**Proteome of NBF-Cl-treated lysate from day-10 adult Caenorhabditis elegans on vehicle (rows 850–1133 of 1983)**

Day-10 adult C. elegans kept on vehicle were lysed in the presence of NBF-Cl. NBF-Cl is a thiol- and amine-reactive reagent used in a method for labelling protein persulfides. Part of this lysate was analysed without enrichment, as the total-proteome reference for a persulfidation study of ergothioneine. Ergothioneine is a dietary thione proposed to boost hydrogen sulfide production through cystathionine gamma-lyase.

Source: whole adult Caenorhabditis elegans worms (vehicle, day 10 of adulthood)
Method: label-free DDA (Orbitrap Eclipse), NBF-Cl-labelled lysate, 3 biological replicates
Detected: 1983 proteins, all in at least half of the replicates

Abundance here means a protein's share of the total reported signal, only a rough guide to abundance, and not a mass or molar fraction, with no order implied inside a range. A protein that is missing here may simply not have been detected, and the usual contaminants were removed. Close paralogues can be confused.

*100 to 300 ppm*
abcf-1 (ABC transporter domain-containing protein); acdh-9 (Isobutyryl-CoA dehydrogenase, mitochondrial); aco-1 (Cytoplasmic aconitate hydratase); acp-1 (Putative acid phosphatase 1); aipl-1 (Anaphase-promoting complex subunit 4-like WD40 domain-containing protein); akap-1 (KH domain-containing protein akap-1); alh-12 (Aldehyde dehydrogenase domain-containing protein); alh-3 (10-formyltetrahydrofolate dehydrogenase); alh-4 (Aldehyde dehydrogenase); alh-6 (Multifunctional fusion protein); aly-3 (Chromatin target of PRMT1 protein C-terminal domain-containing protein); app-1 (Xaa-Pro aminopeptidase app-1); arp-1 (Actin); arrd-25 (Arrestin C-terminal-like domain-containing protein); arx-7 (Actin-related protein 2/3 complex subunit 5); asna-1 (ATPase asna-1); B0395.3 (Choline/carnitine acyltransferase domain-containing protein); baf-1 (Barrier-to-autointegration factor 1); C33F10.14 (Protein HTATIP2); C36A4.4 (Probable UDP-N-acetylglucosamine pyrophosphorylase); C46G7.2 (Uncharacterized protein).
cah-4 (Alpha-carbonic anhydrase domain-containing protein); cdl-1 (Histone RNA hairpin-binding protein); cec-5 (Chromo domain-containing protein); CELE_D2092.4 (Thioredoxin domain-containing protein); CELE_F19F10.3 (DUF4440 domain-containing protein); CELE_F48E8.3 (fumarate reductase (NADH)); CELE_F54E2.1 (CUB_2 domain-containing protein); CELE_F55B11.2 (DUF19 domain-containing protein); CELE_R13H4.2 (Uncharacterized protein); CELE_T12D8.5 (Secreted protein); CELE_Y39G8B.1 (NADP-dependent oxidoreductase domain-containing protein); CELE_Y69A2AR.28 (PEST proteolytic signal-containing nuclear protein); cif-1 (COP9/Signalosome and eIF3 complex-shared subunit 1); copb-1 (Coatomer subunit beta); csn-5 (COP9 signalosome complex subunit 5); ctl-2 (Peroxisomal catalase 1); daf-22 (Non-specific lipid-transfer protein-like 2); ddx-17 (RNA helicase); decr-1.1 (Uncharacterized oxidoreductase F53C11.3); dhp-2 (Dihydropyrimidinase 2); dpyd-1 (Dihydropyrimidine dehydrogenase [NADP(+)]).
dtmk-1 (Thymidylate kinase); ech-5 (Enoyl-CoA hydratase, mitochondrial); egl-4 (cGMP-dependent protein kinase egl-4); eif-6 (Eukaryotic translation initiation factor 6); emr-1 (Emerin homolog 1); erp-44.1 (Thioredoxin domain-containing protein); fars-3 (Phenylalanine--tRNA ligase beta subunit); gcn-1 (TOG domain-containing protein); glh-4 (ATP-dependent RNA helicase glh-4); gpdh-3 (Probable glycerol-3-phosphate dehydrogenase, mitochondrial); hecd-1 (E3 ubiquitin-protein ligase); heh-1 (Putative protein heh-1); hmg-5 (HMG box-containing protein 5); hprt-1 (Hypoxanthine phosphoribosyltransferase); hrpk-1 (Heterogeneous nuclear ribonucleoprotein K homolog); hsr-9 (Protein hsr-9); istr-1 (IST1 homolog); lbp-1 (Fatty acid-binding protein homolog 1); let-721 (Electron transfer flavoprotein-ubiquinone oxidoreductase, mitochondrial); lig-1 (DNA ligase 1); lin-40 (DIOX_N domain-containing protein).
marb-1 (Isochorismatase domain-containing protein 1); mlc-7 (EF-hand domain-containing protein); mmcm-1 (Probable methylmalonyl-CoA mutase, mitochondrial); mtss-1 (Single-stranded DNA-binding protein, mitochondrial); nas-37 (Zinc metalloproteinase nas-37); nkb-3 (Probable sodium/potassium-transporting ATPase subunit beta-3); ogdh-2 (Probable 2-oxoadipate dehydrogenase complex component E1 homolog); pat-3 (Integrin beta pat-3); pat-6 (Paralyzed arrest at two-fold protein 6); pcn-1 (Proliferating cell nuclear antigen); pes-9 (Peptidase M20 dimerisation domain-containing protein); pfd-5 (Probable prefoldin subunit 5); pfk-1.1 (ATP-dependent 6-phosphofructokinase 1); pqn-27 (Prion-like-(Q/N-rich)-domain-bearing protein); rab-7 (Ras-related protein Rab-7a); rnr-2 (Ribonucleoside-diphosphate reductase small chain); rpn-12 (26S proteasome non-ATPase regulatory subunit 8); scav-3 (Sensory neuron membrane protein 2); sma-1 (Spectrin beta chain); snr-4 (Probable small nuclear ribonucleoprotein Sm D2); sup-36 (SUPpressor).
T26C12.1 (2-hydroxyacyl-CoA lyase 2); tbcb-1 (Tubulin-specific chaperone B); tni-4 (Troponin I 4); ubql-1 (Ubiquilin); ucr-2.3 (Peptidase M16 N-terminal domain-containing protein); uggt-1 (UDP-Glucose Glycoprotein glucosylTransferase); unc-112 (Protein unc-112); usp-5 (Ubiquitin carboxyl-terminal hydrolase); vha-16 (V-type proton ATPase subunit); zyg-9 (Zygote defective protein 9).

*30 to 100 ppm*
abce-1 (ABC transporter, class E); acdh-11 (Acyl-CoA dehydrogenase family member 11); acs-4 (long-chain-fatty-acid--CoA ligase); adah-1 (adenosine deaminase); ampd-1 (AMP deaminase); apb-1 (AP complex subunit beta); arx-1 (Actin-related protein 3); atln-1 (GB1/RHD3-type G domain-containing protein); bub-1 (Mitotic checkpoint serine/threonine-protein kinase bub-1); C29F5.1 (START domain-containing protein); C34C12.8 (GrpE protein homolog, mitochondrial); C39H7.4 (MARVEL domain-containing protein); C49C8.5 (Fibrinogen C-terminal domain-containing protein); ccct-1 (Coiled-coil and C2 domain-containing protein 1-like); ccdc-47 (PAT complex subunit CCDC47); ccr-4 (poly(A)-specific ribonuclease); cdap-2 (SH3 domain-containing protein); cdk-1 (Cyclin-dependent kinase 1); CELE_F17H10.2 (MARVEL domain-containing protein); CELE_F20D1.3 (Protein Skeletor); CELE_F20G2.2 (DeHydrogenases, Short chain); CELE_F38A1.8 (SRP54-type proteins GTP-binding domain-containing protein).
CELE_F46H5.7 (AMPK1_CBM domain-containing protein); CELE_F52B5.2 (Protein kinase domain-containing protein); CELE_F53F1.2 (NADP-dependent oxidoreductase domain-containing protein); CELE_F55B11.3 (DUF19 domain-containing protein); CELE_K02F3.9 (DUF148 domain-containing protein); CELE_T02D1.8 (DUF4440 domain-containing protein); CELE_T07C4.3 (ANK_REP_REGION domain-containing protein); CELE_T24H7.2 (Hypoxia up-regulated protein 1); CELE_T28D6.6 (Developmentally-regulated GTP-binding protein 1); CELE_VF13D12L.3 (Malate dehydrogenase); CELE_W04C9.2 (MICOS complex subunit MIC13); CELE_W05B5.1 (Uncharacterized protein); CELE_Y18D10A.11 (Dynein regulatory complex subunit 4); CELE_Y38E10A.22 (Armadillo-type protein); CELE_Y45G5AL.1 (Late endosomal/lysosomal adaptor and MAPK and MTOR activator 1); CELE_Y94H6A.10 (Ulp1 protease family, C-terminal catalytic domain containing protein); CELE_ZK484.3 (Histone H1); cest-9.1 (Carboxylesterase type B domain-containing protein); cfim-1 (Cleavage and polyadenylation specificity factor subunit 5); chch-3 (MICOS complex subunit MIC19); clec-190 (C-type LECtin); clp-1 (Calpain clp-1).
clp-4 (Calpain catalytic domain-containing protein); cope-1 (Coatomer subunit epsilon); cpn-1 (CPN-1); cpna-2 (Copine family protein 2); cpt-2 (Calponin-homology (CH) domain-containing protein); csc-1 (Chromosome segregation and cytokinesis defective protein 1); ctps-1 (CTP synthase); dbn-1 (DreBriN 1/DreBriN-like (Where Drebrin is from Developmentally REgulated BRaIN protein) family homolog); dct-18 (DAF-16/FOXO Controlled, germline Tumor affecting); ddx-19 (RNA helicase); ddx-23 (Probable ATP-dependent RNA helicase DDX23); dhs-11 ((3R)-3-hydroxyacyl-CoA dehydrogenase); dhs-12 (NAD(P)-binding protein); dhs-9 (Dehydrogenase/reductase SDR family member 1); dlg-1 (Disks large homolog 1); dli-1 (Dynein light intermediate chain); dnj-29 (J domain-containing protein); dpt-1 (Dipeptidyl peptidase 3); drp-1 (Dynamin-1-like protein drp-1); dyn-1 (Dynamin); eif-3.C (Eukaryotic translation initiation factor 3 subunit C); eif-3.G (Eukaryotic translation initiation factor 3 subunit G).
eif-3.H (Eukaryotic translation initiation factor 3 subunit H); eif-3.I (Eukaryotic translation initiation factor 3 subunit I); eif-3.K (Eukaryotic translation initiation factor 3 subunit K); elb-1 (RNA polymerase II transcription factor SIII p18 subunit); erh-2 (Enhancer of rudimentary homolog 2); F09E5.3 (Putative deoxyribose-phosphate aldolase); F15G9.1 (Uncharacterized protein F15G9.1); fah-1 (Fumarylacetoacetase); fars-1 (phenylalanine--tRNA ligase); fgt-1 (Facilitated glucose transporter protein 1); ftn-1 (Ferritin); gcst-1 (Aminomethyltransferase); gld-1 (Female germline-specific tumor suppressor gld-1); glrx-3 (Glutaredoxin 3); glrx-5 (Glutaredoxin-related protein 5, mitochondrial); glt-1 (Excitatory amino acid transporter); goa-1 (Guanine nucleotide-binding protein G(o) subunit alpha); grd-3 (Ground-like domain-containing protein); gsnl-1 (Gelsolin-like protein 1); gspd-1 (Glucose-6-phosphate 1-dehydrogenase); gst-27 (glutathione transferase); gyg-1 (Glycogenin-1).
hipr-1 (Huntington interacting protein related 1); hpo-34 (ZM domain-containing protein); hrpu-2 (RRM domain-containing protein); idhg-1 (Isocitrate dehydrogenase [NAD] subunit, mitochondrial); iffb-1 (Eukaryotic translation initiation factor 5B); ile-1 (ERGIC-53-like protein); isw-1 (Chromatin-remodeling complex ATPase chain isw-1); K07C11.7 (UPF0046 protein K07C11.7); K12H4.7 (Putative serine protease K12H4.7); kola-2 (EGF-like domain-containing protein); kola-5 (EGF-like domain-containing protein); lem-2 (LEM protein 2); let-2 (Collagen alpha-2(IV) chain); let-711 (CCR4-NOT transcription complex subunit let-711); lys-1 (Lysozyme-like protein 1); lys-7 (Lysozyme-like protein 7); mai-2 (ATPase inhibitor mai-2, mitochondrial); math-33 (Ubiquitin carboxyl-terminal hydrolase 7); mca-1 (Plasma membrane calcium-transporting ATPase mca-1); men-1 (Malic enzyme); mlp-1 (Cysteine-rich protein 1); mog-2 (Probable U2 small nuclear ribonucleoprotein A').
mpst-3 (thiosulfate sulfurtransferase); msra-1 (peptide-methionine (S)-S-oxide reductase); myo-5 (MYOsin heavy chain structural genes); ndub-2 (Probable NADH dehydrogenase [ubiquinone] 1 beta subcomplex subunit 2, mitochondrial); nduc-2 (NADH dehydrogenase [ubiquinone] 1 subunit C2); nep-22 (Neprilysin); nid-1 (Nidogen); nkb-1 (Sodium/potassium-transporting ATPase subunit beta-1); nmt-1 (Probable glycylpeptide N-tetradecanoyltransferase); npp-10 (Nuclear pore complex protein Nup98-Nup96); nra-4 (Nicotinic receptor-associated protein 4); nrf-5 (Nose resistant to fluoxetine protein 5); nsf-1 (Vesicle-fusing ATPase); nubp-1 (Cytosolic Fe-S cluster assembly factor NUBP1 homolog); nuo-3 (NADH dehydrogenase [ubiquinone] 1 alpha subcomplex subunit 6); nxt-1 (NTF2-related export protein); pab-2 (Polyadenylate-binding protein); pat-2 (Integrin alpha pat-2); pbs-6 (Proteasome subunit beta type-1); pfd-3 (Probable prefoldin subunit 3); pgm-2 (Phosphoglucomutase-2); pho-14 (Histidine acid phosphatase).
plk-1 (Serine/threonine-protein kinase plk-1); ppk-2 (1-phosphatidylinositol-5-phosphate 4-kinase); prdh-1 (Proline dehydrogenase 1, mitochondrial); prmt-1 (Protein arginine N-methyltransferase 1); prp-21 (Pre-RNA processing 21); prp-3 (U4/U6 small nuclear ribonucleoprotein Prp3); prp-31 (U4/U6 small nuclear ribonucleoprotein Prp31); prp-8 (Pre-mRNA-splicing factor 8 homolog); prp-9 (Matrin-type domain-containing protein); qdpr-1 (Dihydropteridine reductase); R53.4 (Putative ATP synthase subunit f, mitochondrial); ran-5 (RanBD1 domain-containing protein); rde-12 (DEAD-box ATP-dependent RNA helicase rde-12); rhi-1 (Probable rho GDP-dissociation inhibitor); rmd-1 (Regulator of microtubule dynamics protein 1); rnp-3 (RRM domain-containing protein); rnst-2 (Ribonuclease T2 protein rnst-2); rpn-5 (PCI domain-containing protein); sart-3 (Spliceosome associated factor 3, U4/U6 recycling protein); scm-1 (Secretory carrier-associated membrane protein); skr-3 (Skp1-related protein); smc-3 (Structural maintenance of chromosomes protein 3).
snap-29 (Soluble NSF attachment protein 29); snrp-200 (U5 small nuclear ribonucleoprotein 200 kDa helicase); spat-2 (Protein lilliputian); spcs-2 (Signal peptidase complex subunit 2); spd-5 (Spindle-defective protein 5); spt-16 (FACT complex subunit spt-16); srrt-1 (Serrate RNA effector molecule homolog); swsn-3 (HMG box domain-containing protein); tag-10 (DPPIV_N domain-containing protein); tbb-2 (Tubulin beta-2 chain); tomm-20 (Mitochondrial import receptor subunit TOM20 homolog); tomm-40 (Mitochondrial import receptor subunit TOM40 homolog); tost-1 (Protein tost-1); trap-2 (Translocon-associated protein subunit beta); trx-4 (Thioredoxin); tsfm-1 (Elongation factor Ts, mitochondrial); tth-1 (Thymosin beta); ttr-50 (Transthyretin-like family protein); twf-2 (Twinfilin); ubc-9 (SUMO-conjugating enzyme UBC9); ufd-1 (Ubiquitin fusion degradation protein 1 homolog); unc-115 (Actin-binding lim zn-finger protein limatin involved in axon guidance).
unc-32 (V-type proton ATPase 116 kDa subunit a 1); unc-78 (Actin-interacting protein 1); usp-4 (Ubiquitin carboxyl-terminal hydrolase); vps-4 (vesicle-fusing ATPase); vps-60 (Charged multivesicular body protein 5); vsra-1 (Piwi domain-containing protein); wago-1 (Argonaute protein wago-1); y62h9a.3 (Candidate secreted effector protein); yars-1 (Tyrosine--tRNA ligase); ZK1073.1 (Uncharacterized protein ZK1073.1); ZK512.7 (Uncharacterized protein ZK512.7); ZK632.4 (Probable mannose-6-phosphate isomerase); ZK632.9 (Uncharacterized protein ZK632.9); zmp-4 (Peptidase metallopeptidase domain-containing protein).